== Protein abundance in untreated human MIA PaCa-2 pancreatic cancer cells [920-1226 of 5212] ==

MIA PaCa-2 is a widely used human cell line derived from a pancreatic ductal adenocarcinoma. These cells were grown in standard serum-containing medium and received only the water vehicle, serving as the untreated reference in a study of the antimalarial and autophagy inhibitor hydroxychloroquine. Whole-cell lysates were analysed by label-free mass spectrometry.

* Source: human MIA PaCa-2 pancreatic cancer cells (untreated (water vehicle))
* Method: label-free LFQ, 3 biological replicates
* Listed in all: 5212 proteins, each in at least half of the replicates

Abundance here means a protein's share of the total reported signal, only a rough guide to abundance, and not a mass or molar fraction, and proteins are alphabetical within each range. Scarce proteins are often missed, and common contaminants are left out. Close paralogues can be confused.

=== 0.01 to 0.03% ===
* AAAS
* ABCB6
* ABCF1
* ABCF2
* ACACA
* ACADVL
* ACP1
* ADAR
* ADSS2
* AHNAK2
* AK1
* AK6
* ALDH18A1
* ALDH1A3
* ANKLE2
* ANLN
* ANP32E
* ANXA7
* AP1G1
* AP2S1
* AP3D1
* ARF5
* ARFGAP1
* ARPC5
* ARPC5L
* ATAD3A
* ATP2A2
* ATP6V1G1
* ATXN2L
* BAG2
* BAG3
* BAX
* BCAT2
* BPNT1
* BZW2
* CARM1
* CAVIN1
* CAVIN2
* CBFB
* CBX1
* CCAR2
* CELF1
* CERS2
* CFL2
* CHCHD2/CHCHD2P9
* CHD4
* CKS1B
* CLINT1
* CNP
* CNPY2
* COMT
* COPB1
* COPB2
* COPG1
* COPS3
* COPS4
* COPS8
* CPSF6
* CRKL
* CSDE1
* CSRP1
* CUL4A
* CYRIB
* DARS2
* DCTN2
* DCTPP1
* DCXR
* DDB1
* DDX24
* DDX47
* DHFR
* DKC1
* DLST
* DNAJC7
* DNMT1
* DPYSL5
* DR1
* EEF1E1
* EIF2AK2
* EIF3L
* ENAH
* ERMP1
* ERP44
* FAF2
* FAM136A
* FEN1
* FKBP10
* FKBP5
* FSCN1
* FUBP3
* GAR1
* GCSH
* GET3
* GGCT
* GLOD4
* GNAS
* GNE
* GPRC5A
* GPX4
* GSR
* GSTK1
* GSTM3
* GSTT2B/GSTT2
* GTF2H2
* GTPBP4
* GYG1
* HACD3
* HCCS
* HDHD5
* HEBP1
* HK2
* HNRNPH2
* HPCAL1
* HSD17B10
* HSD17B4
* HSP90AB4P
* HSPBP1
* HYOU1
* IDH2
* IDH3A
* INTS6
* IPO11
* IPO4
* ITPA
* KIF20A
* KPNA1
* LARP1
* LARP4
* LMAN2
* LMNB2
* LONP1
* LSM4
* LYPLA1
* MARS1
* MASTL
* MCCC2
* MCFD2
* MCTS1
* MEMO1
* MESD
* METAP2
* MIX23
* MKI67
* MOGS
* MORC3
* MPC2
* MRTO4
* MTHFD2
* MTREX
* MYDGF
* MYO18A
* MYO19
* MYO1C
* NAA15
* NAA35
* NDUFAF2
* NDUFB11
* NEDD8
* NIBAN2
* NIP7
* NIPSNAP1
* NOP16
* NOP56
* NPC2
* NSFL1C
* NSUN2
* NUDT5
* NUP133
* OGDH
* OTUB1
* PAFAH1B2
* PBDC1
* PBK
* PCNP
* PCYT1A
* PDHA1
* PDHB
* PDLIM5
* PELP1
* PEPD
* PFAS
* PFDN1
* PFDN2
* PFDN5
* PFDN6
* PGAM5
* PGM1
* PLOD3
* PLPBP
* PLS3
* PMPCA
* POLDIP2
* POLE3
* POLR2H
* POR
* PPA2
* PPIL1
* PPP1CC
* PPP5C
* PRPSAP2
* PSMF1
* PTRH2
* PTRHD1
* PXN
* PYCR1
* QKI
* RAB27B
* RAB8A
* RALY
* RBM25
* RBM38/RBM24
* RBM39
* RDX
* RECQL
* REEP5
* RNF213
* RO60
* RPAP1
* RPN2
* RRM1
* RRM2
* RSL1D1
* RTTN
* SAR1B
* SARNP
* SARS1
* SBDS
* SCAMP3
* SCP2
* SDHB
* SEC13
* SEC31A
* SEPTIN11
* SEPTIN7
* SERPINB9
* SF3A3
* SH3GL1
* SIN3A
* SLC38A2
* SLK
* SMARCA5
* SMC4
* SMCHD1
* SNX2
* SPAG9
* SPC24
* SPTAN1
* SRPK1
* SRRM2
* STAT3
* STAU1
* STRN4
* SUPT16H
* SUPT5H
* SURF4
* TAX1BP3
* TBC1D2
* TBCD
* TCEA1
* THOC3
* TIMM13
* TIMM44
* TIMP1
* TIPRL
* TMED2
* TMED7
* TMEM109
* TMEM33
* TMEM41B
* TNPO3
* TOMM34
* TOMM40
* TOP2A
* TP53
* TPR
* TRA2A
* TRIM25
* TRIP12
* TRIP13
* TRIR
* TRMT11
* TTN
* TXNDC12
* TYMS
* U2SURP
* UBE2C
* UBE2K
* UBE2V2
* UBQLN2
* UBXN7
* UFM1
* UHRF2
* UQCRC1
* UQCRC2
* UROD
* USO1
* USP34
* USP39
* USP4
* VAT1
* VBP1
* VPS26A
* VPS29
* WDR5
* XRN2
* YBX3
* ZNF207